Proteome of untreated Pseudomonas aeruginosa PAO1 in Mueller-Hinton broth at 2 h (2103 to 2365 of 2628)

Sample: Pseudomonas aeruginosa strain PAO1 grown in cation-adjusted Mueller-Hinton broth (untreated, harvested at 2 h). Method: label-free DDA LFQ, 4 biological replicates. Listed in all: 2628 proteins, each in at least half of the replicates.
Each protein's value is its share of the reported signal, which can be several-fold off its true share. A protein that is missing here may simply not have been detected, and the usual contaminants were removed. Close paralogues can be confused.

PA4373 (DUF1513 domain-containing protein) [Q9HW29]: 6.5 ppm; corA (Magnesium transport protein CorA) [Q9HTT2]: 6.5 ppm; PA3697 (Flavohemoglobin expression-modulating QEGLA motif protein) [Q9HXU3]: 6.5 ppm; PA1658 (Type VI secretion system contractile sheath large subunit) [Q9I367]: 6.5 ppm; PA3882 (Methyltransferase type 11 domain-containing protein) [Q9HXD0]: 6.5 ppm; PA3213 (Mce/MlaD domain-containing protein) [Q9HZ27]: 6.4 ppm; PA1576 (Probable 3-hydroxyisobutyrate dehydrogenase) [Q9I3E1]: 6.4 ppm; PA1518 (5-hydroxyisourate hydrolase) [Q9I3J5]: 6.4 ppm; flgG (Flagellar basal-body rod protein FlgG) [Q9I4P7]: 6.4 ppm; pheC (Cyclohexadienyl dehydratase) [Q01269]: 6.4 ppm; sodA (Superoxide dismutase [Mn]) [P53652]: 6.4 ppm; sfsA (Sugar fermentation stimulation protein homolog) [Q9HV77]: 6.4 ppm; PA1737 (Probable 3-hydroxyacyl-CoA dehydrogenase) [Q9I300]: 6.3 ppm; PA5522 (Probable glutamine synthetase) [Q9HT51]: 6.3 ppm; PA3273 (Transcriptional regulator) [Q9HYW8]: 6.3 ppm; PA5306 (Lipoprotein) [Q9HTP8]: 6.3 ppm; pchA (Salicylate biosynthesis isochorismate synthase) [Q51508]: 6.2 ppm; PA1965 (Lipoprotein) [Q9I2D9]: 6.2 ppm; PA4328 (UspA domain-containing protein) [Q9HW73]: 6.2 ppm; PA1315 (Probable transcriptional regulator) [Q9I429]: 6.1 ppm; PA4036 (histidine kinase) [Q9HWZ1]: 6.1 ppm; PA2872 (CHAD domain-containing protein) [Q9HZX4]: 6 ppm; PA0862 (TenA family transcriptional regulator) [Q9I579]: 6 ppm; PA1234 (Thioredoxin family protein) [Q9I4A4]: 6 ppm; PA5299 (Acetyl-CoA hydrolase/transferase C-terminal domain-containing protein) [Q9HTQ5]: 6 ppm.
PA5378 (ABC-type glycine betaine transport system substrate-binding domain-containing protein) [Q9HTI6]: 6 ppm; PA1760 (Probable transcriptional regulator) [Q9I2X9]: 5.9 ppm; aat (Leucyl/phenylalanyl-tRNA--protein transferase) [Q9I0M1]: 5.9 ppm; PA1745 (Lipoprotein) [Q9I2Z2]: 5.9 ppm; PA2557 (Probable AMP-binding enzyme) [Q9I0S7]: 5.9 ppm; fha1 (Fha1) [Q9I751]: 5.9 ppm; amiE (Aliphatic amidase) [P11436]: 5.8 ppm; PA0507 (3-methylmercaptopropionyl-CoA dehydrogenase) [Q9I611]: 5.8 ppm; cioA (Cyanide insensitive terminal oxidase) [G3XCW8]: 5.8 ppm; lpd3 (Dihydrolipoyl dehydrogenase 3) [Q9HUY1]: 5.8 ppm; PA3038 (Probable porin) [Q9HZH0]: 5.8 ppm; PA2066 (DUF218 domain-containing protein) [Q9I249]: 5.8 ppm; anvM (Anaerobic and virulence modulator AnvM) [Q9HXD2]: 5.8 ppm; PA0847 (Diguanylate cyclase) [Q9I594]: 5.7 ppm; PA1509 (Tle cognate immunity protein 4 C-terminal domain-containing protein) [Q9I3K3]: 5.7 ppm; PA3683 (DUF72 domain-containing protein) [Q9HXV7]: 5.7 ppm; ccmE (Cytochrome c-type biogenesis protein CcmE) [Q9I3N3]: 5.7 ppm; PA2063 (T6SS Phospholipase effector Tle1-like catalytic domain-containing protein) [Q9I252]: 5.7 ppm; PA3825 (cyclic-guanylate-specific phosphodiesterase) [Q9HXH7]: 5.7 ppm; murI (Glutamate racemase) [Q9HVD0]: 5.6 ppm; fliO (Flagellar protein FliO) [Q51467]: 5.6 ppm; PA0907 (Uncharacterized protein) [Q9I550]: 5.6 ppm; PA3759 (Probable aminotransferase) [Q9HXN6]: 5.6 ppm; PA3085 (DUF1315 family protein) [Q9HZC3]: 5.6 ppm; slyX (Protein SlyX homolog) [Q9I4Z9]: 5.6 ppm.
cobT (Nicotinate-nucleotide--dimethylbenzimidazole phosphoribosyltransferase) [Q9I465]: 5.6 ppm; nirG (Siroheme decarboxylase NirG subunit) [P95414]: 5.6 ppm; PA2954 (DUF1285 domain-containing protein) [Q9HZP4]: 5.6 ppm; PA3526 (Probable outer membrane protein) [Q9HY83]: 5.6 ppm; PA2535 (Probable oxidoreductase) [Q9I0U9]: 5.6 ppm; kynU (Kynureninase) [Q9I235]: 5.6 ppm; PA4486 (Carboxymuconolactone decarboxylase-like domain-containing protein) [Q9HVT5]: 5.6 ppm; PA0360 (Sel1 repeat family protein) [Q9I6D4]: 5.6 ppm; PA3427 (Probable short-chain dehydrogenase) [Q9HYH8]: 5.5 ppm; PA1669 (Type VI secretion system membrane subunit TssM) [Q9I356]: 5.5 ppm; tilS (tRNA(Ile)-lysidine synthase) [Q9HXZ3]: 5.5 ppm; PA0797 (Probable transcriptional regulator) [Q9I5E1]: 5.5 ppm; creC (histidine kinase) [Q9I654]: 5.5 ppm; truD (tRNA pseudouridine synthase D) [Q9HY04]: 5.4 ppm; PA1433 (EAL domain-containing protein) [Q9I3R4]: 5.4 ppm; PA1036 (Uncharacterized protein) [Q9I4T8]: 5.4 ppm; PA3580 (Cys-tRNA(Pro)/Cys-tRNA(Cys) deacylase) [G3XCT4]: 5.4 ppm; nirD (Siroheme decarboxylase NirD subunit) [P95412]: 5.4 ppm; PA1305 (Uncharacterized protein) [Q9I439]: 5.3 ppm; PA2379 (Probable oxidoreductase) [Q9I1A0]: 5.3 ppm; PA4358 (Ferrous iron transport protein B) [Q9HW43]: 5.3 ppm; PA0820 (HNH domain-containing protein) [Q9I5B9]: 5.3 ppm; PA2190 (Glucose starvation-inducible protein B) [Q9I1S5]: 5.3 ppm; pqsA (Anthranilate--CoA ligase) [Q9I4X3]: 5.3 ppm; PA0361 (Glutathione hydrolase proenzyme) [Q9I6D3]: 5.2 ppm.
PA4965 (TIGR02281 family clan AA aspartic protease) [Q9HUK0]: 5.2 ppm; PA3727 (phospholipase D) [Q9HXR5]: 5.2 ppm; PA3758 (Probable N-acetylglucosamine-6-phosphate deacetylase) [Q9HXN7]: 5.2 ppm; dgcP (Diguanylate cyclase DgcP) [Q9HT84]: 5.2 ppm; PA2660 (Patatin-like phospholipase family protein) [Q9I0H8]: 5.2 ppm; phhR (HTH-type transcriptional regulatory protein TyrR) [Q9I572]: 5.2 ppm; phoB (Phosphate regulon transcriptional regulatory protein PhoB) [P23620]: 5.1 ppm; PA2330 (Acyl-CoA dehydrogenase/oxidase N-terminal domain-containing protein) [Q9I1E8]: 5.1 ppm; PA3340 (FimV N-terminal domain-containing protein) [Q9HYQ5]: 5.1 ppm; PA4170 (FAD/NAD(P)-binding domain-containing protein) [Q9HWL1]: 5.1 ppm; ihfB (Integration host factor subunit beta) [Q51473]: 5.1 ppm; PA4685 (Chromosome partitioning protein) [Q9HVB0]: 5.1 ppm; PA3187 (Probable ATP-binding component of ABC transporter) [Q9HZ51]: 5.1 ppm; PA3748 (HlyC/CorC family transporter) [Q9HXP6]: 5 ppm; PA4841 (Uncharacterized Nudix hydrolase PA4841) [Q9HUW9]: 5 ppm; PA1814 (Methyltransferase type 11 domain-containing protein) [Q9I2T0]: 5 ppm; PA2756 (Uncharacterized protein) [Q9I087]: 5 ppm; fliP (Flagellar biosynthetic protein FliP) [Q51468]: 5 ppm; PA3755 (Nudix hydrolase domain-containing protein) [Q9HXP0]: 5 ppm; creB (Two-component response regulator CreB) [Q9I655]: 5 ppm; PA3054 (Peptidase M14 domain-containing protein) [Q9HZF4]: 5 ppm; PA2196 (Probable transcriptional regulator) [Q9I1S1]: 5 ppm; PA2745 (Probable hydrolase) [Q9I098]: 4.9 ppm; PA5309 (Probable oxidoreductase) [Q9HTP5]: 4.9 ppm; PA2683 (Probable serine/threonine dehydratase, degradative) [Q9I0F5]: 4.9 ppm.
fdnI (Nitrate-inducible formate dehydrogenase, gamma subunit) [Q9HUZ9]: 4.9 ppm; PA4399 (Corrinoid adenosyltransferase) [Q9HW07]: 4.9 ppm; PA0951 (UPF0761 membrane protein PA0951) [Q9I507]: 4.9 ppm; gcvP2 (Glycine dehydrogenase (decarboxylating) 2) [Q9HTX7]: 4.9 ppm; PA3423 (Probable transcriptional regulator) [Q9HYI2]: 4.8 ppm; fadD2 (Long-chain-fatty-acid--CoA ligase) [Q9HYU3]: 4.8 ppm; PA2034 (Methyltransferase domain-containing protein) [Q9I281]: 4.8 ppm; PA4518 (VOC domain-containing protein) [Q9HVQ4]: 4.8 ppm; PA1558 (KANL3/Tex30 alpha/beta hydrolase-like domain-containing protein) [Q9I3F9]: 4.8 ppm; PA5474 (Probable metalloprotease) [Q9HT96]: 4.8 ppm; metR (HTH-type transcriptional regulator MetR) [Q9HY39]: 4.8 ppm; lasR (Transcriptional activator protein LasR) [P25084]: 4.8 ppm; PA4157 (Probable transcriptional regulator) [Q9HWM4]: 4.8 ppm; PA2452 (Enterochelin esterase N-terminal domain-containing protein) [Q9I130]: 4.8 ppm; cysW (Sulfate transport system permease protein CysW) [Q9I6K9]: 4.7 ppm; pppA (PppA) [Q9I757]: 4.7 ppm; PA4496 (Probable binding protein component of ABC transporter) [Q9HVS5]: 4.7 ppm; PA0918 (Cytochrome b561) [Q9I539]: 4.7 ppm; UPI00042F3E72: 4.7 ppm; PA1666 (Type VI secretion system lipoprotein TssJ) [Q9I359]: 4.7 ppm; PA2651 (AI-2E family transporter) [Q9I0I7]: 4.7 ppm; PA0550 (Xylose isomerase-like TIM barrel domain-containing protein) [Q9I5Y6]: 4.7 ppm; cysT (Sulfate transport system permease protein CysT) [Q9I6K8]: 4.6 ppm; kynB (Kynurenine formamidase) [Q9I234]: 4.6 ppm; motC (MotC) [G3XD73]: 4.6 ppm.
PA4492 (DUF2135 domain-containing protein) [Q9HVS9]: 4.6 ppm; PA3334 (Probable acyl carrier protein) [Q9HYR1]: 4.6 ppm; csd (Probable cysteine desulfurase) [Q9HXX3]: 4.6 ppm; nirM (Cytochrome c-551) [P00099]: 4.6 ppm; mexR (Multidrug resistance operon repressor) [P52003]: 4.6 ppm; nhaB (Na(+)/H(+) antiporter NhaB) [Q9I2S5]: 4.6 ppm; PA2281 (Probable transcriptional regulator) [Q9I1J4]: 4.5 ppm; PA3826 (RDD domain-containing protein) [Q9HXH6]: 4.5 ppm; PA0741 (NAD(P)-binding domain-containing protein) [Q9I5I8]: 4.5 ppm; spuG (Polyamine transport protein PotH) [Q9I6I8]: 4.5 ppm; PA0663 (Uncharacterized protein) [Q9I5Q8]: 4.5 ppm; PA4716 (PhzF family phenazine biosynthesis protein) [Q9HV82]: 4.5 ppm; PA0618 (Probable bacteriophage protein) [G3XCX5]: 4.5 ppm; pslJ (PslJ) [Q9I1M9]: 4.5 ppm; PA3766 (Probable aromatic amino acid transporter) [Q9HXM9]: 4.5 ppm; PA1607 (HTH hxlR-type domain-containing protein) [Q9I3B4]: 4.5 ppm; PA3419 (UPF0162 protein PA3419) [Q9HYI6]: 4.4 ppm; PA3133 (Probable transcriptional regulator) [Q9HZ91]: 4.4 ppm; PA1604 (Uncharacterized protein) [Q9I3B7]: 4.4 ppm; tatC (Sec-independent protein translocase protein TatC) [Q9HUB3]: 4.4 ppm; PA1570 (Probable transcriptional regulator) [Q9I3E7]: 4.4 ppm; motD (MotD) [G3XD90]: 4.4 ppm; PA3271 (histidine kinase) [Q9HYX0]: 4.4 ppm; PA1089 (phosphoserine phosphatase) [Q9I4P0]: 4.4 ppm; phzC1 (Phospho-2-dehydro-3-deoxyheptonate aldolase) [Q7DC82]: 4.4 ppm.
pstA (Phosphate transport system permease protein PstA) [Q9HTJ5]: 4.4 ppm; PA1402 (O-methyltransferase) [Q9I3U2]: 4.4 ppm; PA4371 (Cytochrome c domain-containing protein) [Q9HW31]: 4.3 ppm; PA4011 (Phosphatidic acid phosphatase type 2/haloperoxidase domain-containing protein) [Q9HX16]: 4.3 ppm; PA0436 (Probable transcriptional regulator) [Q9I681]: 4.3 ppm; pilT (Type IV pilus retractation ATPase PilT) [P24559]: 4.3 ppm; PA0431 (Bifunctional (P)ppGpp synthetase/guanosine-3',5'-bis(Diphosphate) 3'-pyrophosphohydrolase) [Q9I686]: 4.3 ppm; PA5430 (Uncharacterized protein) [Q9HTD6]: 4.3 ppm; PA3197 (SMC-Scp complex subunit ScpB) [Q9HZ43]: 4.3 ppm; PA5115 (Methyltransferase domain-containing protein) [Q9HU69]: 4.3 ppm; PA3461 (Osmoprotectant NAGGN system M42 family peptidase) [Q9HYE5]: 4.3 ppm; PA5529 (Probable sodium/proton antiporter) [Q9HT44]: 4.3 ppm; PA2539 (Tyrosine specific protein phosphatases domain-containing protein) [Q9I0U5]: 4.3 ppm; blc (Outer membrane lipoprotein Blc) [Q9HU76]: 4.3 ppm; UPI000188FCB1: 4.2 ppm; PA3956 (VOC domain-containing protein) [Q9HX60]: 4.2 ppm; PA5247 (UPF0178 protein PA5247) [Q9HTU7]: 4.2 ppm; PA1733 (Peptidase) [Q9I304]: 4.2 ppm; PA1697 (Type 3 secretion system ATPase) [Q9I330]: 4.2 ppm; pprB (Two-component response regulator PprB) [Q9HWA4]: 4.1 ppm; creD (Inner membrane protein CreD) [Q9I653]: 4.1 ppm; tsi4 (Immune protein Tsi4) [Q9I068]: 4.1 ppm; chiC (chitinase) [Q9I1H5]: 4.1 ppm; PA0646 (Uncharacterized protein) [Q9I5S0]: 4.1 ppm; PA2100 (Probable transcriptional regulator) [Q9I215]: 4.1 ppm.
PA4078 (Probable nonribosomal peptide synthetase) [Q9HWV0]: 4.1 ppm; PA2162 (Probable glycosyl hydrolase) [Q9I1V3]: 4.1 ppm; phzM (Phenazine-1-carboxylate N-methyltransferase) [Q9HWH2]: 4.1 ppm; vgrG1c (Type VI secretion system spike protein VgrG1c) [Q9I0F3]: 4.1 ppm; arnA (Bifunctional polymyxin resistance protein ArnA) [Q9HY63]: 4.1 ppm; PA2897 (Probable transcriptional regulator) [Q9HZV0]: 4 ppm; PA4290 (Probable chemotaxis transducer) [Q9HWB0]: 4 ppm; glpF (Glycerol uptake facilitator protein) [Q51389]: 4 ppm; PA3331 (Cytochrome P450) [Q9HYR4]: 4 ppm; PA0804 (Probable oxidoreductase) [Q9I5D4]: 4 ppm; ptrB (Repressor, PtrB) [G3XDA6]: 4 ppm; PA1655 (Probable glutathione S-transferase) [Q9I370]: 4 ppm; xcpR (Type II secretion system protein E) [Q00512]: 4 ppm; PA3761 (N-Acetyl-D-Glucosamine phosphotransferase system transporter) [Q9HXN4]: 4 ppm; PA4362 (Saccharopine dehydrogenase NADP binding domain-containing protein) [Q9HW39]: 4 ppm; arnB (UDP-4-amino-4-deoxy-L-arabinose--oxoglutarate aminotransferase) [Q9HY65]: 4 ppm; pyoS5 (Pyocin S5) [Q9I4Y4]: 3.9 ppm; PA1331 (CBS domain-containing protein) [Q9I413]: 3.9 ppm; PA5370 (Probable major facilitator superfamily (MFS) transporter) [Q9HTJ4]: 3.9 ppm; roxS (histidine kinase) [Q9HVS7]: 3.9 ppm; mexH (Probable Resistance-Nodulation-Cell Division (RND) efflux membrane fusion protein) [Q9HWH5]: 3.9 ppm; PA4349 (Acyl-CoA dehydrogenase) [Q9HW52]: 3.9 ppm; PA3130 (Acyl-CoA thioesterase) [Q9HZ94]: 3.9 ppm; PA2562 (RcnB family protein) [Q9I0S3]: 3.9 ppm; PA2406 (Periplasmic protein) [Q9I175]: 3.9 ppm.
osmC (Osmotically inducible protein OsmC) [Q9I773]: 3.9 ppm; PA5456 (Glycosyltransferase) [Q9HTB4]: 3.8 ppm; cynS (Cyanate hydratase) [Q9I263]: 3.8 ppm; PA4796 (Glycine cleavage system protein H) [Q9HV12]: 3.8 ppm; PA3934 (Oligopeptide transporter, OPT family) [Q9HX82]: 3.8 ppm; PA0625 (Phage tail tape measure protein) [G3XD83]: 3.8 ppm; PA1066 (Probable short-chain dehydrogenase) [Q9I4Q8]: 3.8 ppm; PA3287 (Putative ankyrin repeat protein PA3287) [Q9HYV6]: 3.8 ppm; PA3041 (Transmembrane protein) [Q9HZG7]: 3.8 ppm; pmpM (Multidrug resistance protein PmpM) [Q9I3Y3]: 3.7 ppm; PA4380 (histidine kinase) [Q9HW22]: 3.7 ppm; PA1057 (Na+/H+ antiporter subunit E) [Q9I4R7]: 3.7 ppm; PA1753 (UspA domain-containing protein) [Q9I2Y4]: 3.7 ppm; PA0060 (DUF1161 domain-containing protein) [Q9I772]: 3.7 ppm; PA2332 (Probable transcriptional regulator) [Q9I1E6]: 3.7 ppm; PA1117 (Uncharacterized protein) [Q9I4L8]: 3.7 ppm; PA2731 (Uncharacterized protein) [Q9I0B1]: 3.7 ppm; PA3330 (Probable short chain dehydrogenase) [Q9HYR5]: 3.7 ppm; dctB (C4-dicarboxylate transport sensor protein DctB) [Q9HU20]: 3.7 ppm; PA3052 (Uncharacterized protein) [Q9HZF6]: 3.7 ppm; PA4107 (EF-hand domain-containing protein) [Q9HWS1]: 3.7 ppm; PA2713 (HTH hxlR-type domain-containing protein) [Q9I0C9]: 3.7 ppm; PA2974 (Probable hydrolase) [Q9HZN0]: 3.7 ppm; PA2698 (Probable hydrolase) [Q9I0E4]: 3.6 ppm; PA4794 (N-acetyltransferase domain-containing protein) [Q9HV14]: 3.6 ppm.
PA3866 (Pyocin protein) [Q9HXE0]: 3.6 ppm; PA0305 (Penicillin acylase family protein) [Q9I6I6]: 3.6 ppm; PA4787 (Probable transcriptional regulator) [Q9HV21]: 3.6 ppm; PA5220 (Uncharacterized protein) [Q9HTX0]: 3.6 ppm; PA1755 (Glutaredoxin) [Q9I2Y3]: 3.6 ppm; PA3922 (Uncharacterized protein PA3922) [Q9HX91]: 3.6 ppm; pslH (PslH) [Q9I1N1]: 3.6 ppm; pirA (Ferric enterobactin receptor PirA) [Q9I527]: 3.6 ppm; PA2033 (FAD-binding FR-type domain-containing protein) [Q9I282]: 3.6 ppm; PA0041 (Probable hemagglutinin) [Q9I791]: 3.6 ppm; PA1679 (Uncharacterized protein) [Q9I346]: 3.6 ppm; bkdR (Bkd operon transcriptional regulator) [Q9I1M3]: 3.5 ppm; PA1808 (Probable permease of ABC transporter) [Q9I2T6]: 3.5 ppm; mexG (DoxX family protein) [Q9HWH6]: 3.5 ppm; pntAA (NAD(P) transhydrogenase subunit alpha part 1) [Q14T74]: 3.5 ppm; flgD (Basal-body rod modification protein FlgD) [Q9I4Q0]: 3.5 ppm; PA4505 (ABC-type dipeptide transporter) [Q9HVR6]: 3.5 ppm; ruvC (Crossover junction endodeoxyribonuclease RuvC) [Q51424]: 3.5 ppm; popB (Translocator protein PopB) [Q9I324]: 3.5 ppm; PA2883 (DUF2897 family protein) [Q9HZW4]: 3.5 ppm; PA1116 (S1 motif domain-containing protein) [Q9I4L9]: 3.5 ppm; PA0716 (AAA+ ATPase domain-containing protein) [Q9I5L2]: 3.5 ppm; hutI (Imidazolonepropionase) [Q9HU91]: 3.4 ppm; PA0117 (Probable short chain dehydrogenase) [Q9I715]: 3.4 ppm; ydiU (Protein nucleotidyltransferase YdiU) [Q9HUE6]: 3.4 ppm.
PA0116 (HTH hxlR-type domain-containing protein) [Q9I716]: 3.4 ppm; PA3844 (GST N-terminal domain-containing protein) [Q9HXG2]: 3.4 ppm; PA3856 (SnoaL-like domain-containing protein) [Q9HXF0]: 3.4 ppm; pslI (PslI) [Q9I1N0]: 3.4 ppm; PA1872 (Peptidase) [G3XD32]: 3.4 ppm; PA2949 (Probable lipase) [G3XCU7]: 3.4 ppm; cspD (Cold shock-like protein CspD) [Q9I0L6]: 3.4 ppm; PA5186 (Probable iron-containing alcohol dehydrogenase) [Q9HU03]: 3.4 ppm; PA4705 (Haem-binding uptake Tiki superfamily ChaN domain-containing protein) [Q9HV92]: 3.4 ppm; gmd (GDP-mannose 4,6-dehydratase) [Q51366]: 3.3 ppm; PA4476 (YhdP central domain-containing protein) [Q9HVU5]: 3.3 ppm; norB (Nitric oxide reductase subunit B) [Q59647]: 3.3 ppm; PA4513 (Probable oxidoreductase) [Q9HVQ8]: 3.3 ppm.